## LPE 20:1

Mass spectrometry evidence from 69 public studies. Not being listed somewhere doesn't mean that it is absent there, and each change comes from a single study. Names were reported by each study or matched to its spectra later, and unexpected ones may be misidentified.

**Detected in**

* liver (Mus musculus)  11 studies
* blood plasma (Homo sapiens)  4 studies
* brain (Mus musculus)  3 studies
* kidney (Mus musculus)  3 studies
* sciatic nerve (Mus musculus)  3 studies
* head (Drosophila melanogaster)  2 studies
* blood serum (Homo sapiens)  2 studies
* feces (Homo sapiens)  2 studies
* left ventricle (Homo sapiens)  2 studies
* skeletal muscle (Mus musculus)  2 studies
* blood plasma (Mus musculus)  2 studies
* cerebral cortex (Mus musculus)  2 studies
* blood serum (Mus musculus)  2 studies
* bone marrow-derived macrophages (Mus musculus)  2 studies
* medulla (Mus musculus)  2 studies
* pons (Mus musculus)  2 studies
* spinal cord (Mus musculus)  2 studies
* cerebrum (Mus musculus)  2 studies
* blood plasma (Rattus norvegicus)  2 studies
* cultured cells (Trypanosoma brucei brucei)  2 studies
* eggs (Aedes albopictus)  1 study
* skeletal muscle (Danio rerio)  1 study
* whole body (Haemonchus contortus)  1 study
* Huh-7 Lok cells (Homo sapiens)  1 study
* breast milk (Homo sapiens)  1 study
* subcutaneous adipose tissue (Homo sapiens)  1 study
* visceral adipose tissue (Homo sapiens)  1 study
* esophagus (Homo sapiens)  1 study
* prostate (Homo sapiens)  1 study
* BE(1)N cells (Homo sapiens)  1 study
* BE(2) cells (Homo sapiens)  1 study
* CHLA-122 cells (Homo sapiens)  1 study
* CHLA-136 cells (Homo sapiens)  1 study
* CHLA-15 cells (Homo sapiens)  1 study
* CHLA-20 cells (Homo sapiens)  1 study
* COG-N-144 cells (Homo sapiens)  1 study
* COG-N-145 cells (Homo sapiens)  1 study
* HEK293T cells (Homo sapiens)  1 study
* thyroid (Homo sapiens)  1 study
* MCF-7 cells (Homo sapiens)  1 study
* T-47D cells (Homo sapiens)  1 study
* A549 cells (Homo sapiens)  1 study
* frontal cortex (Homo sapiens)  1 study
* blood (Homo sapiens)  1 study
* RCC4 cells (Homo sapiens)  1 study
* brain (Mesocricetus auratus)  1 study
* adrenal gland (Mus musculus)  1 study
* brown adipose tissue (Mus musculus)  1 study
* ear skin (Mus musculus)  1 study
* feces (Mus musculus)  1 study
* small intestine (Mus musculus)  1 study
* retina (Mus musculus)  1 study
* dorsal root ganglion (Mus musculus)  1 study
* intestinal organoids (Mus musculus)  1 study
* cerebellum (Mus musculus)  1 study
* hippocampus (Mus musculus)  1 study
* hypothalamus (Mus musculus)  1 study
* midbrain (Mus musculus)  1 study
* olfactory bulb (Mus musculus)  1 study
* thalamus (Mus musculus)  1 study
* basal ganglia (Mus musculus)  1 study
* cecal contents (Mus musculus)  1 study
* large intestine contents (Mus musculus)  1 study
* large intestine contents (Mus musculus with Eggerthella lenta)  1 study
* small intestine contents (Mus musculus)  1 study
* small intestine contents (Mus musculus with Eggerthella lenta)  1 study
* adipose tissue (Mus musculus)  1 study
* lung (Mus musculus)  1 study
* liver tumor (Mus musculus)  1 study
* CD8+ T cells (Mus musculus)  1 study
* spleen (Myotis lucifugus)  1 study
* spleen (Myotis lucifugus with Pseudogymnoascus destructans)  1 study
* white adipose tissue (Myotis lucifugus)  1 study
* distal colon (Rattus norvegicus)  1 study
* colon (Rattus norvegicus)  1 study
* intestinal neoplasm (Rattus norvegicus)  1 study
* blood serum (Rattus norvegicus)  1 study
* adrenal gland (Rattus norvegicus)  1 study
* optic tectum (Xenopus laevis)  1 study
* feces (microbial community with Homo sapiens)  1 study

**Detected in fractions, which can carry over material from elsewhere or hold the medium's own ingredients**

* frontal cortex, extracellular vesicles (Homo sapiens)  2 studies
* skeletal muscle, mitochondria (Mus musculus)  1 study

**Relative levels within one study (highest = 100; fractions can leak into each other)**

* Mus musculus: medulla 100, pons 81, cerebellum 45, thalamus 43, down to olfactory bulb 12

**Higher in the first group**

* enteral nutrition diet vs omnivore diet, day 5 — blood plasma of healthy adult volunteers — 2.2-fold (n=9)
* low-fiber purified diet vs chow, both with anti-PD-1 — serum of female C57BL/6J mice bearing subcutaneous tumors — 2-fold (n=8)
* TLR2 ligand (48 h) vs untreated — bone marrow-derived macrophages from male C57BL/6J mice — 1.5-fold (n=4)
* TLR9 ligand (48 h) vs untreated — bone marrow-derived macrophages from male C57BL/6J mice — 1.6-fold (n=4)
* TLR2 ligand (48 h) vs untreated — bone marrow-derived macrophages from C57BL/6J mice — 1.8-fold (n=4)
* TLR4 ligand (48 h) vs untreated — bone marrow-derived macrophages from C57BL/6J mice — 1.5-fold (n=4)
* TLR7 ligand (48 h) vs untreated — bone marrow-derived macrophages from C57BL/6J mice — 1.5-fold (n=4)
* TLR9 ligand (48 h) vs untreated — bone marrow-derived macrophages from C57BL/6J mice — 1.6-fold (n=4)
* TLR4 ligand (48 h) vs untreated, in MyD88 knockout — bone marrow-derived macrophages from C57BL/6J mice — 1.7-fold (n=4)
* aged (112 weeks) vs young (8 weeks) — cerebral cortex of male C57BL/6J mice — 2.2-fold (n=5)
* MMV688279 (0.5 µM, 5 h) vs DMSO — cultured bloodstream-form Trypanosoma brucei brucei strain 427 cells — 1.7-fold (n=4)
* MMV688776 (0.5 µM, 5 h) vs DMSO — cultured bloodstream-form Trypanosoma brucei brucei strain 427 cells — 5.5-fold (n=3)
* MMV688796 (0.5 µM, 5 h) vs DMSO — cultured bloodstream-form Trypanosoma brucei brucei strain 427 cells — 9-fold (n=3)
* MMV688797 (0.5 µM, 5 h) vs DMSO — cultured bloodstream-form Trypanosoma brucei brucei strain 427 cells — 4.3-fold (n=4)
* MMV688958 (0.5 µM, 5 h) vs DMSO — cultured bloodstream-form Trypanosoma brucei brucei strain 427 cells — 6.3-fold (n=4)
* tumor vs no tumor, without fish oil — distal colon of rats — 9.4-fold (n=3)
* acute 5% CCl4 vs olive oil control — liver of adult male mice — 2.1-fold (n=6)
* palbociclib (200 nM, 7 days) vs DMSO — human MCF-7 breast cancer cells — 1.8-fold (n=4)

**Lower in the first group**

* vegan diet vs omnivore diet, day 5 — blood plasma of healthy adult volunteers — 2.1-fold (n=9)
* septic shock with gram-negative bloodstream infection vs ICU controls — blood plasma of adult intensive care unit patients — 3.3-fold (n=21)
* TgLC vs TgL mice after tamoxifen, both fasted — serum of adult mice — 2.3-fold (n=4)
* TLR4 ligand (24 h) vs untreated — bone marrow-derived macrophages differentiated in culture from C57BL/6J mice — 1.6-fold (n=4)
* sulfatide deficiency vs control — cerebrum of adult CST fl/fl mice — 1.9-fold (n=6)
* giredestrant (1 nM, 7 days) vs DMSO — human MCF-7 breast cancer cells — 1.8-fold (n=4)
* db/db diabetic vs db/m control — sciatic nerve of mice — 2.3-fold (n=10)
* Cre-positive (Myrf loss) vs Cre-negative, 18 weeks after tamoxifen — spinal cord of Plp1-iCKO-Myrf mice — 5.9-fold (n=8)
* Cre-positive (Myrf loss) vs Cre-negative, 24 weeks after tamoxifen — spinal cord of Plp1-iCKO-Myrf mice — 8.3-fold (n=3)
* giredestrant (1 nM, 7 days) vs DMSO — human T-47D breast cancer cells — 1.7-fold (n=4)
* giredestrant plus palbociclib (7 days) vs DMSO — human T-47D breast cancer cells — 1.9-fold (n=4)

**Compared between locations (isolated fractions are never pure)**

* visceral vs subcutaneous adipose tissue, obese — Homo sapiens — 3-fold higher (n=6)